**Aedes aegypti 5570432, 60S ribosomal protein L24 [Q1HR85]**

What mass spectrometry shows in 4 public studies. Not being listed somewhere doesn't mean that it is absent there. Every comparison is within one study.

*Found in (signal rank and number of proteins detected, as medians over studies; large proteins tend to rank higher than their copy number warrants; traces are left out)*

Aag-2 cells [rank 130 of 1400 (1 study)]
Aag-2 cells (Aedes aegypti with Chikungunya virus) [rank 130 of 1300 (1 study)]
midgut [rank 230 of 2900 (1 study)]
larva [rank 200 of 860 (1 study)]
embryo (Aedes aegypti with Wolbachia pipientis) [rank 700 of 1000 (1 study)]
testis (Aedes aegypti with Wolbachia pipientis) [rank 1200 of 2400 (1 study)]